Title: DNAH7 – Dynein axonemal heavy chain 7, Homo sapiens

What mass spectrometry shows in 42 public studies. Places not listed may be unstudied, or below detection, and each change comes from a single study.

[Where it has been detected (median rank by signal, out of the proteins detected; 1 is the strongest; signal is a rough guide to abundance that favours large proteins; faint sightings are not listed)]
  skeletal muscle fibers [rank 110 of 1800 (3 studies, 78 to 420)]
  sperm [rank 430 of 3300 (8 studies, middle half 350 to 840)]
  femoral artery [rank 630 of 3600 (1 study)]
  chronic lymphocytic leukemia cells [rank 690 of 3000 (1 study)]
  nasal epithelium ALI culture [rank 960 of 4300 (1 study)]
  nasal epithelium ALI culture (Homo sapiens with Severe acute respiratory syndrome coronavirus 2) [rank 980 of 4300 (1 study)]
  CD8+ T cells [rank 1100 of 2600 (1 study)]
  lymphoma cell lines [rank 2200 of 9100 (1 study)]
  subcutaneous adipose tissue [rank 1500 of 3900 (1 study)]
  CD4+ T cells [rank 1400 of 2700 (1 study)]
  honeycomb cyst airway [rank 1600 of 3500 (1 study)]
  small airway [rank 1400 of 2600 (1 study)]
  bronchoalveolar lavage fluid [rank 2400 of 4600 (1 study)]
  testis [rank 2800 of 5700 (1 study)]
  AGS cells [rank 3000 of 5200 (2 studies)]
  prostate cancer cells [rank 3900 of 8400 (2 studies, 1900 to 5800)]
  mammary epithelial and breast cancer cell lines [rank 2800 of 4300 (1 study)]
  carotid atherosclerotic plaque [rank 2900 of 4400 (1 study)]
  HCT116 cells [rank 3800 of 6200 (2 studies, 3200 to 4500)]
  HEK293T cells [rank 4200 of 7500 (4 studies, 280 to 6700)]
  DLD-1 cells [rank 4500 of 8100 (2 studies, 3800 to 5200)]
  ML-2 cells [rank 4000 of 5800 (1 study)]
  OCI-Ly1 cells [rank 5000 of 7900 (1 study)]
  PANC-1 cells [rank 5100 of 7800 (1 study)]

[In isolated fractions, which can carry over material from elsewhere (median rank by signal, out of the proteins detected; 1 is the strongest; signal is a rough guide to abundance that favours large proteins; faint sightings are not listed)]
  MCF-12F cells, mitochondria [rank 220 of 2100 (1 study)]
  T47D cells, mitochondria [rank 550 of 2100 (1 study)]
  MDA-MB-231 cells, mitochondria [rank 560 of 2100 (1 study)]

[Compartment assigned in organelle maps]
  mitochondrion (UniProt gives cytoplasm and cytoskeleton) [NCI-H2009 cells]

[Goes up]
  laser-microdissected epithelial cells from human fallopian tube lesions and high-grade serous carcinoma | invasive carcinoma vs FOXJ1-negative epithelium | 1.9-fold (n=6)

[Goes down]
  human Calu-3 lung adenocarcinoma cells | alpha variant SARS-CoV-2 (7 days) vs not infected | 1.4-fold (n=3)
  human induced pluripotent stem cells 201B7 vs human dermal fibroblasts HDF1388 in culture | iPSC 201B7 vs parental dermal fibroblasts | quantified only in Fibroblasts (n=3)
  membrane proteins from human lung adenocarcinoma cell lines | CL1-5 cell line vs CL1-0 cell line | quantified only in CL1-0 (n=3)

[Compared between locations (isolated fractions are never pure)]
  laser-microdissected epithelial cells from human fallopian tube lesions and high-grade serous carcinoma | FOXJ1-positive vs FOXJ1-negative epithelium | 2.3-fold higher (n=25)